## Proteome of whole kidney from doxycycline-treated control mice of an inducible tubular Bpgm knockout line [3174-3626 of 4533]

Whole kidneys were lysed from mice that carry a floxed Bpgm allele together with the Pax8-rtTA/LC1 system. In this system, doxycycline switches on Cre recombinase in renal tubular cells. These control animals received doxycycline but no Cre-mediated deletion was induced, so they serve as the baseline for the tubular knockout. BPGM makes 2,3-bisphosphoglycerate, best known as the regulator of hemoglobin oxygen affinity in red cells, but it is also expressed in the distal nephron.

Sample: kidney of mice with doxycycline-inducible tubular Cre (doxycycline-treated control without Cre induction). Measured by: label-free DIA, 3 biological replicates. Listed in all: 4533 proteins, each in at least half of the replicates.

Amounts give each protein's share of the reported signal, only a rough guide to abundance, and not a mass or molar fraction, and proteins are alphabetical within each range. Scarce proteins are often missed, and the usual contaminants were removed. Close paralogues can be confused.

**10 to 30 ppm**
gene	name
A1bg	Alpha-1B-glycoprotein
Abcb1a	ATP-dependent translocase ABCB1
Abhd12	Lysophosphatidylserine lipase ABHD12
Abr	Active breakpoint cluster region-related protein
Adck5	Uncharacterized aarF domain-containing protein kinase 5
Adprh	ADP-ribosylhydrolase ARH1
Adrm1	Proteasomal ubiquitin receptor ADRM1
Aldh1l2	Mitochondrial 10-formyltetrahydrofolate dehydrogenase
Ampd2	AMP deaminase 2
Ank2	Ankyrin-2
Anp32e	Acidic leucine-rich nuclear phosphoprotein 32 family member E
Ap1s3	AP-1 complex subunit sigma-3
Ap3s1	AP-3 complex subunit sigma-1
Apoc1	Apolipoprotein C-I
App	Amyloid-beta precursor protein
Arg2	Arginase-2, mitochondrial
Arhgef7	Rho guanine nucleotide exchange factor 7
Arl15	ADP-ribosylation factor-like protein 15
Atg3	Ubiquitin-like-conjugating enzyme ATG3
B4galt1	Beta-1,4-galactosyltransferase 1
C8a	Complement component C8 alpha chain
Calml4	Calmodulin-like protein 4
Carmil1	F-actin-uncapping protein LRRC16A
Carnmt1	Carnosine N-methyltransferase
Cbr3	Carbonyl reductase [NADPH] 3
Cds2	Phosphatidate cytidylyltransferase 2
Ces2e	Pyrethroid hydrolase Ces2e
Chtop	Chromatin target of PRMT1 protein
Cldn8	Claudin-8
Cnot1	CCR4-NOT transcription complex subunit 1
Cnp	2',3'-cyclic-nucleotide 3'-phosphodiesterase
Cog1	Conserved oligomeric Golgi complex subunit 1
Cog4	Conserved oligomeric Golgi complex subunit 4
Cox17	Cytochrome c oxidase copper chaperone
Cox7a2l	Cytochrome c oxidase subunit 7A2-like, mitochondrial
Crnkl1	Crooked neck-like protein 1
Crocc	Rootletin
Csnk2a2	Casein kinase II subunit alpha'
Ctdsp1	Carboxy-terminal domain RNA polymerase II polypeptide A small phosphatase 1
Dcaf11	DDB1- and CUL4-associated factor 11
Dcakd	Dephospho-CoA kinase domain-containing protein
Dctn6	Dynactin subunit 6
Ddrgk1	DDRGK domain-containing protein 1
Ddx47	Probable ATP-dependent RNA helicase DDX47
Dmxl2	DmX-like protein 2
Dnajb12	DnaJ homolog subfamily B member 12
Egf	Pro-epidermal growth factor
Eipr1	EARP and GARP complex-interacting protein 1
Engase	Cytosolic endo-beta-N-acetylglucosaminidase
Enpp1	Ectonucleotide pyrophosphatase/phosphodiesterase family member 1
Epn2	Epsin-2
Epn3	Epsin-3
Exoc2	Exocyst complex component 2
Fermt1	Fermitin family homolog 1
Foxred1	FAD-dependent oxidoreductase domain-containing protein 1
Frk	Tyrosine-protein kinase FRK
Glyr1	Cytokine-like nuclear factor N-PAC
Gosr2	Golgi SNAP receptor complex member 2
H2-K1	H-2 class I histocompatibility antigen, K-B alpha chain
Herc2	E3 ubiquitin-protein ligase HERC2
Hmgcs2	Hydroxymethylglutaryl-CoA synthase, mitochondrial
Hnrnpdl	Heterogeneous nuclear ribonucleoprotein D-like
Hycc2	Hyccin 2
Ilkap	Integrin-linked kinase-associated serine/threonine phosphatase 2C
Ipo9	Importin-9
Isca2	Iron-sulfur cluster assembly 2 homolog, mitochondrial
Itprid2	Protein ITPRID2
Kl	Klotho
Klc2	Kinesin light chain 2
Lama4	Laminin subunit alpha-4
Larp4	La-related protein 4
Lgals9	Galectin-9
Lmbrd2	G-protein coupled receptor-associated protein LMBRD2
Man2a2	Alpha-mannosidase 2x
Map2k3/Map2k6	Dual specificity mitogen-activated protein kinase kinase 3
Mocs1	Molybdenum cofactor biosynthesis protein 1
Mrpl40	Large ribosomal subunit protein mL40
Mrpl46	Large ribosomal subunit protein mL46
Mrps18b	Small ribosomal subunit protein mS40
Myo1e	Unconventional myosin-Ie
Naa50	N-alpha-acetyltransferase 50
Nes	Nestin
Nudcd2	NudC domain-containing protein 2
Nudt21	Cleavage and polyadenylation specificity factor subunit 5
Nudt6	Nucleoside diphosphate-linked moiety X motif 6
Nup214	Nuclear pore complex protein Nup214
Odr4	Protein odr-4 homolog
Oga	Protein O-GlcNAcase
P33monox	Putative monooxygenase p33MONOX
P4ha1	Prolyl 4-hydroxylase subunit alpha-1
Pak4	Serine/threonine-protein kinase PAK 4
Patj	InaD-like protein
Pde12	2',5'-phosphodiesterase 12
Pdlim7	PDZ and LIM domain protein 7
Pex11b	Peroxisomal membrane protein 11B
Pex16	Peroxisomal membrane protein PEX16
Pfkfb2	6-phosphofructo-2-kinase/fructose-2,6-bisphosphatase 2
Pgam5	Serine/threonine-protein phosphatase PGAM5, mitochondrial
Phf5a	PHD finger-like domain-containing protein 5A
Phldb2	Pleckstrin homology-like domain family B member 2
Phyhd1	Phytanoyl-CoA dioxygenase domain-containing protein 1
Pi4k2a	Phosphatidylinositol 4-kinase type 2-alpha
Plcd1	1-phosphatidylinositol 4,5-bisphosphate phosphodiesterase delta-1
Plekhf2	Pleckstrin homology domain-containing family F member 2
Pnkp	Bifunctional polynucleotide phosphatase/kinase
Pofut2	GDP-fucose protein O-fucosyltransferase 2
Polrmt	DNA-directed RNA polymerase, mitochondrial
Ppp1r12a	Protein phosphatase 1 regulatory subunit 12A
Prkar2b	cAMP-dependent protein kinase type II-beta regulatory subunit
Prkcz	Protein kinase C zeta type
Prpf38b	Pre-mRNA-splicing factor 38B
Psmb8	Proteasome subunit beta type-8
Q8WUR0	Protein C19orf12 homolog
Rab4b	Ras-related protein Rab-4B
Rabgap1	Rab GTPase-activating protein 1
Rad21	Double-strand-break repair protein rad21 homolog
Rae1	mRNA export factor
Ranbp3	Ran-binding protein 3
Rap1gap	Rap1 GTPase-activating protein 1
Rnmt	mRNA cap guanine-N(7) methyltransferase
Rp2	Protein XRP2
Sart1	U4/U6.U5 tri-snRNP-associated protein 1
Sdc4	Syndecan-4
Seh1l	Nucleoporin SEH1
Selenot	Thioredoxin reductase-like selenoprotein T
Sfrp1	Secreted frizzled-related protein 1
Slc25a24	Mitochondrial adenyl nucleotide antiporter SLC25A24
Slc5a11	Sodium/myo-inositol cotransporter 2
Slc7a9	b(0,+)-type amino acid transporter 1
Slc9a3	Sodium/hydrogen exchanger 3
Smarca4/Smarca2	SWI/SNF-related matrix-associated actin-dependent regulator of chromatin subfamily A member 4
Son	Protein SON
Spats2	Spermatogenesis-associated serine-rich protein 2
Srpk1	SRSF protein kinase 1
Stk39	STE20/SPS1-related proline-alanine-rich protein kinase
Stom	Stomatin
Synj2bp	Synaptojanin-2-binding protein
Tbc1d1	TBC1 domain family member 1
Tgtp2/Tgtp1	T-cell-specific guanine nucleotide triphosphate-binding protein 2
Timm13	Mitochondrial import inner membrane translocase subunit Tim13
Tiprl	TIP41-like protein
Tmem175	Endosomal/lysosomal proton channel TMEM175
Tmem177	Transmembrane protein 177
Tmem186	Transmembrane protein 186
Tmem201	Transmembrane protein 201
Tmem214	Transmembrane protein 214
Tmem223	Transmembrane protein 223
Tprkb	EKC/KEOPS complex subunit Tprkb
Trip12	E3 ubiquitin-protein ligase TRIP12
Trip6	Thyroid receptor-interacting protein 6
Trmt10c	tRNA methyltransferase 10 homolog C
Ubtf	Nucleolar transcription factor 1
Uqcc5	Ubiquinol-cytochrome c reductase complex assembly factor 5
Vcam1	Vascular cell adhesion protein 1
Vps11	Vacuolar protein sorting-associated protein 11 homolog
Vps39	Vam6/Vps39-like protein
Vps53	Vacuolar protein sorting-associated protein 53 homolog
Washc4	WASH complex subunit 4
Ybx3	Y-box-binding protein 3
Yipf4	Protein YIPF4
Zfr	Zinc finger RNA-binding protein

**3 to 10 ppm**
symbol	protein name
Abhd5	1-acylglycerol-3-phosphate O-acyltransferase ABHD5
Abi2/Abi1	Abl interactor 2
Ablim1	Actin-binding LIM protein 1
Acaca	Acetyl-CoA carboxylase 1
Aga	N(4)-(beta-N-acetylglucosaminyl)-L-asparaginase
Ago1	Protein argonaute-1
Agpat2	1-acyl-sn-glycerol-3-phosphate acyltransferase beta
Aifm2	Ferroptosis suppressor protein 1
Aip	AH receptor-interacting protein
Akap12	A-kinase anchor protein 12
Alg1	Chitobiosyldiphosphodolichol beta-mannosyltransferase
Ankmy2	Ankyrin repeat and MYND domain-containing protein 2
Aoc3	Amine oxidase [copper-containing] 3
Arfgap2	ADP-ribosylation factor GTPase-activating protein 2
Arhgef12	Rho guanine nucleotide exchange factor 12
Arih1	E3 ubiquitin-protein ligase ARIH1
Aspg	60 kDa lysophospholipase
Atp6v0a2	V-type proton ATPase 116 kDa subunit a 2
Atp6v1f	V-type proton ATPase subunit F
Atp7a	Copper-transporting ATPase 1
Azgp1	Zinc-alpha-2-glycoprotein
Bag5	BAG family molecular chaperone regulator 5
Bag6	Large proline-rich protein BAG6
Bcl7b/Bcl7a	B-cell CLL/lymphoma 7 protein family member B
Brd4	Bromodomain-containing protein 4
Btnl9	Butyrophilin-like protein 9
Cacna2d1	Voltage-dependent calcium channel subunit alpha-2/delta-1
Cadm1	Cell adhesion molecule 1
Calu	Calumenin
Carm1	Histone-arginine methyltransferase CARM1
Casp9	Caspase-9
Casr	Extracellular calcium-sensing receptor
Cd151	CD151 antigen
Cdk5rap3	CDK5 regulatory subunit-associated protein 3
Cgn	Cingulin
Chid1	Chitinase domain-containing protein 1
Chm	Rab proteins geranylgeranyltransferase component A 1
Ciao1	Probable cytosolic iron-sulfur protein assembly protein CIAO1
Clcn3	H(+)/Cl(-) exchange transporter 3
Cnbp	CCHC-type zinc finger nucleic acid binding protein
Cog3	Conserved oligomeric Golgi complex subunit 3
Colgalt1	Procollagen galactosyltransferase 1
Commd4	COMM domain-containing protein 4
Coq8b	Atypical kinase COQ8B, mitochondrial
Cpn2	Carboxypeptidase N subunit 2
Cspg4	Chondroitin sulfate proteoglycan 4
Ctps1	CTP synthase 1
Ctsl	Procathepsin L
Cyp20a1	Cytochrome P450 20A1
Cyp2s1	Cytochrome P450 2S1
Cyp2u1	Cytochrome P450 2U1
Dag1	Dystroglycan 1
Dcun1d1	DCN1-like protein 1
Ddx50	ATP-dependent RNA helicase DDX50
Dnajc9	DnaJ homolog subfamily C member 9
Dnm3	Dynamin-3
Dock7	Dedicator of cytokinesis protein 7
Dpp8	Dipeptidyl peptidase 8
Dpp9	Dipeptidyl peptidase 9
Dst	Dystonin
Dus3l	tRNA-dihydrouridine(47) synthase [NAD(P)(+)]-like
Dusp23	Dual specificity protein phosphatase 23
Ears2	Nondiscriminating glutamyl-tRNA synthetase EARS2, mitochondrial
Efr3a	Protein EFR3 homolog A
Eif2b1	Translation initiation factor eIF2B subunit alpha
Eif2b2	Translation initiation factor eIF2B subunit beta
Elp2	Elongator complex protein 2
Erc1	ELKS/Rab6-interacting/CAST family member 1
Ergic2	Endoplasmic reticulum-Golgi intermediate compartment protein 2
Ergic3	Endoplasmic reticulum-Golgi intermediate compartment protein 3
Exosc4	Exosome complex component RRP41
F9	Coagulation factor IX
Fads2	Acyl-CoA 6-desaturase
Fam50a	Protein FAM50A
Fdx1	Adrenodoxin, mitochondrial
Fgf1	Fibroblast growth factor 1
Fmr1	Fragile X messenger ribonucleoprotein 1
Fnbp1l	Formin-binding protein 1-like
Fut8	Alpha-(1,6)-fucosyltransferase
Galnt1	Polypeptide N-acetylgalactosaminyltransferase 1
Gemin5	Gem-associated protein 5
Gga2	ADP-ribosylation factor-binding protein GGA2
Ghdc	GH3 domain-containing protein
Gipc1	PDZ domain-containing protein GIPC1
Glb1l2	Beta-galactosidase-1-like protein 2
Gne	Bifunctional UDP-N-acetylglucosamine 2-epimerase/N-acetylmannosamine kinase
Gnmt	Glycine N-methyltransferase
Golph3	Golgi phosphoprotein 3
Golph3l	Golgi phosphoprotein 3-like
Gpld1	Phosphatidylinositol-glycan-specific phospholipase D
Grb2	Growth factor receptor-bound protein 2
Gripap1	GRIP1-associated protein 1
Gsk3a	Glycogen synthase kinase-3 alpha
Gvin1	Interferon-induced very large GTPase 1
Heatr5b	HEAT repeat-containing protein 5B
Hint3	Adenosine 5'-monophosphoramidase HINT3
Hmox1	Heme oxygenase 1
Hsd17b2	Estradiol 17-beta-dehydrogenase 2
Hspbp1	Hsp70-binding protein 1
Igf1r	Insulin-like growth factor 1 receptor
Inpp5a	Inositol polyphosphate-5-phosphatase A
Iqsec1	IQ motif and SEC7 domain-containing protein 1
Ireb2	Iron-responsive element-binding protein 2
Itfg1	T-cell immunomodulatory protein
Itga5	Integrin alpha-5
Itgb5	Integrin beta-5
Ivns1abp	Influenza virus NS1A-binding protein homolog
Kank2	KN motif and ankyrin repeat domain-containing protein 2
Kbtbd11	Kelch repeat and BTB domain-containing protein 11
Kcnj1	ATP-sensitive inward rectifier potassium channel 1
Kcnj15	ATP-sensitive inward rectifier potassium channel 15
Kifap3	Kinesin-associated protein 3
Klhl22	Kelch-like protein 22
Ktn1	Kinectin
Larp1	La-related protein 1
Larp7	La-related protein 7
Ldah	Lipid droplet-associated hydrolase
Lifr	Leukemia inhibitory factor receptor
Lin7a	Protein lin-7 homolog A
Lmtk2	Serine/threonine-protein kinase LMTK2
Luc7l	Putative RNA-binding protein Luc7-like 1
Man2b2	Epididymis-specific alpha-mannosidase
Mapkapk2	MAP kinase-activated protein kinase 2
Mars2	Methionine--tRNA ligase, mitochondrial
Mboat7	Membrane-bound acylglycerophosphatidylinositol O-acyltransferase MBOAT7
Mertk	Tyrosine-protein kinase Mer
Mettl1	tRNA (guanine-N(7)-)-methyltransferase
Mgat1	Alpha-1,3-mannosyl-glycoprotein 2-beta-N-acetylglucosaminyltransferase
Mindy1	Ubiquitin carboxyl-terminal hydrolase MINDY-1
Mios	GATOR2 complex protein MIOS
Mmgt1	ER membrane protein complex subunit 5
Mov10	Putative helicase MOV-10
Mrpl57	Large ribosomal subunit protein mL63
Mto1	5-taurinomethyluridine-[tRNA] synthase subunit MTO1, mitochondrial
Mtrf1l	Peptide chain release factor 1-like, mitochondrial
Myo19	Unconventional myosin-XIX
Naa35	N-alpha-acetyltransferase 35, NatC auxiliary subunit
Naalad2	N-acetylated-alpha-linked acidic dipeptidase 2
Ncbp1	Nuclear cap-binding protein subunit 1
Nck2	Cytoplasmic protein NCK2
Ndufaf5	Arginine-hydroxylase NDUFAF5, mitochondrial
Nectin2	Nectin-2
Nedd8	Ubiquitin-like protein NEDD8
Nek9	Serine/threonine-protein kinase Nek9
Ngly1	Peptide-N(4)-(N-acetyl-beta-glucosaminyl)asparagine amidase
Nmi	N-myc-interactor
Nmnat1	Nicotinamide/nicotinic acid mononucleotide adenylyltransferase 1
Nmral1	NmrA-like family domain-containing protein 1
Nop10	H/ACA ribonucleoprotein complex subunit 3
Npnt	Nephronectin
Nrbp1	Nuclear receptor-binding protein
Nub1	NEDD8 ultimate buster 1
Nup107	Nuclear pore complex protein Nup107
Nup133	Nuclear pore complex protein Nup133
Nup160	Nuclear pore complex protein Nup160
Nup37	Nucleoporin Nup37
Ociad2	OCIA domain-containing protein 2
Ogt	UDP-N-acetylglucosamine--peptide N-acetylglucosaminyltransferase 110 kDa subunit
Oma1	Metalloendopeptidase OMA1, mitochondrial
Osbpl2	Oxysterol-binding protein-related protein 2
P01631	Ig kappa chain V-II region 26-10
P2rx4	P2X purinoceptor 4
Paf1	RNA polymerase II-associated factor 1 homolog
Pank4	4'-phosphopantetheine phosphatase
Paqr9	Membrane progesterone receptor epsilon
Pcmt1	Protein-L-isoaspartate(D-aspartate) O-methyltransferase
Pcyox1l	Prenylcysteine oxidase 1-like
Pde8a	High affinity cAMP-specific and IBMX-insensitive 3',5'-cyclic phosphodiesterase 8A
Pdgfrb	Platelet-derived growth factor receptor beta
Pdzd11	PDZ domain-containing protein 11
Pelp1	Proline-, glutamic acid- and leucine-rich protein 1
Pex1	Peroxisomal ATPase PEX1
Pex10	Peroxisome biogenesis factor 10
Pex11a	Peroxisomal membrane protein 11A
Pex11g	Peroxisomal membrane protein 11C
Pex26	Peroxisome assembly protein 26
Pgm5	Phosphoglucomutase-like protein 5
Phactr4	Phosphatase and actin regulator 4
Pigk	GPI-anchor transamidase
Pigt	GPI-anchor transamidase component PIGT
Pkd2	Polycystin-2
Pkn1	Serine/threonine-protein kinase N1
Pomt2	Protein O-mannosyl-transferase 2
Ppfibp1	Liprin-beta-1
Ppm1f	Protein phosphatase 1F
Ppm1g	Protein phosphatase 1G
Ppp1r9b	Neurabin-2
Ppp4c	Serine/threonine-protein phosphatase 4 catalytic subunit
Prcp	Lysosomal Pro-X carboxypeptidase
Prorp	Mitochondrial ribonuclease P catalytic subunit
Prune1	Exopolyphosphatase PRUNE1
Psmd10	26S proteasome non-ATPase regulatory subunit 10
Rabggtb	Geranylgeranyl transferase type-2 subunit beta
Rap2a	Ras-related protein Rap-2a
Rbbp7	Histone-binding protein RBBP7
Rbm22	Pre-mRNA-splicing factor RBM22
Rbm42	RNA-binding protein 42
Relch	RAB11-binding protein RELCH
Rft1	Man(5)GlcNAc(2)-PP-dolichol translocation protein RFT1
Ripk1	Receptor-interacting serine/threonine-protein kinase 1
Rptor	Regulatory-associated protein of mTOR
Sars2	Serine--tRNA ligase, mitochondrial
Scaf4	SR-related and CTD-associated factor 4
Scrib	Protein scribble homolog
Sdhaf1	Succinate dehydrogenase assembly factor 1, mitochondrial
Sec16a	Protein transport protein Sec16A
Sel1l	Protein sel-1 homolog 1
Septin8	Septin-8
Serpina10	Protein Z-dependent protease inhibitor
Serpina3n	Serine protease inhibitor A3N
Serpind1	Heparin cofactor 2
Sf3b4	Splicing factor 3B subunit 4
Sgta	Small glutamine-rich tetratricopeptide repeat-containing protein alpha
Sh3glb2	Endophilin-B2
Sh3yl1	SH3 domain-containing YSC84-like protein 1
Sik3	Serine/threonine-protein kinase SIK3
Sirpa	Tyrosine-protein phosphatase non-receptor type substrate 1
Slc13a2	Solute carrier family 13 member 2
Slc14a2	Urea transporter 2
Slc1a1	Excitatory amino acid transporter 3
Slc22a7	Solute carrier family 22 member 7
Slc25a32	Solute carrier family 25 member 32
Slc35b2	Adenosine 3'-phospho 5'-phosphosulfate transporter 1
Slc5a6	Sodium-dependent multivitamin transporter
Sltm	SAFB-like transcription modulator
Sms	Spermine synthase
Smyd5	Protein-lysine N-trimethyltransferase SMYD5
Snca	Alpha-synuclein
Snx18	Sorting nexin-18
Sorl1	Sortilin-related receptor
Spon1	Spondin-1
Sptlc2	Serine palmitoyltransferase 2
Srp19	Signal recognition particle 19 kDa protein
Srpra	Signal recognition particle receptor subunit alpha
Srr	Serine racemase
Srsf10	Serine/arginine-rich splicing factor 10
St8sia1	Alpha-N-acetylneuraminide alpha-2,8-sialyltransferase
Stim1	Stromal interaction molecule 1
Sun2	SUN domain-containing protein 2
Supt16h	FACT complex subunit SPT16
Supt6h	Transcription elongation factor SPT6
Syne2	Nesprin-2
Tapt1	Transmembrane anterior posterior transformation protein 1
Tbcel	Tubulin-specific chaperone cofactor E-like protein
TCAIM	T-cell activation inhibitor, mitochondrial
Thsd7a	Thrombospondin type-1 domain-containing protein 7A
Tmco4	Transmembrane and coiled-coil domain-containing protein 4
Tmed1	Transmembrane emp24 domain-containing protein 1
Tmem106b	Transmembrane protein 106B
Tmem120a	Transmembrane protein 120A
Tmem229a	Transmembrane protein 229A
Tmem254	Transmembrane protein 254
Tmem9b	Transmembrane protein 9B
Tnks1bp1	182 kDa tankyrase-1-binding protein
Tollip	Toll-interacting protein
Tom1	Target of Myb1 membrane trafficking protein
Tomm34	Mitochondrial import receptor subunit TOM34
Top3b	DNA topoisomerase 3-beta-1
Tor1aip2	Torsin-1A-interacting protein 2
Tpcn1	Two pore calcium channel protein 1
Trappc13	Trafficking protein particle complex subunit 13
Trappc4	Trafficking protein particle complex subunit 4
Trappc9	Trafficking protein particle complex subunit 9
Trip10	Cdc42-interacting protein 4
Trmt112	Multifunctional methyltransferase subunit TRM112-like protein
Trmt61a	tRNA (adenine(58)-N(1))-methyltransferase catalytic subunit TRMT61A
Tsg101	Tumor susceptibility gene 101 protein
Ttc1	Tetratricopeptide repeat protein 1
Tubg1/Tubg2	Tubulin gamma-1 chain
Txndc9	Thioredoxin domain-containing protein 9
Txnrd3	Thioredoxin reductase 3
Ube2z	Ubiquitin-conjugating enzyme E2 Z
Ubr3	E3 ubiquitin-protein ligase UBR3
Ugt1a6	UDP-glucuronosyltransferase 1A6
Unc45a	Protein unc-45 homolog A
Usp15	Ubiquitin carboxyl-terminal hydrolase 15
Usp19	Ubiquitin carboxyl-terminal hydrolase 19
Vars2	Valine--tRNA ligase, mitochondrial
Vasp	Vasodilator-stimulated phosphoprotein
Vcpip1	Deubiquitinating protein VCPIP1
Vps16	Vacuolar protein sorting-associated protein 16 homolog
Vps26c	Vacuolar protein sorting-associated protein 26C
Vps28	Vacuolar protein sorting-associated protein 28 homolog
Vrk1	Serine/threonine-protein kinase VRK1
Wasl	Actin nucleation-promoting factor WASL
Wdr37	WD repeat-containing protein 37
Ythdf1/Ythdf3	YTH domain-containing family protein 1
Ythdf3	YTH domain-containing family protein 3
Zmat2	Zinc finger matrin-type protein 2
Znf207	BUB3-interacting and GLEBS motif-containing protein ZNF207
Znf22	Zinc finger protein 22
Zzef1	Zinc finger ZZ-type and EF-hand domain-containing protein 1